**Equus caballus XP_001915132.2 (elongation factor 2)**

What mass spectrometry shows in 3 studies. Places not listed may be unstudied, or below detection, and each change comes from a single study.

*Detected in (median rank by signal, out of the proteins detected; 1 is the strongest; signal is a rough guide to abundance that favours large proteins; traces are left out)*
* conceptus	#9 of 730 (1 study)
* gluteal muscle	#74 of 310 (1 study)

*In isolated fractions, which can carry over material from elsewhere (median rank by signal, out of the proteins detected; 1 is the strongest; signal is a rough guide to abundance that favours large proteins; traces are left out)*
* uterine fluid, extracellular vesicles	#260 of 950 (1 study)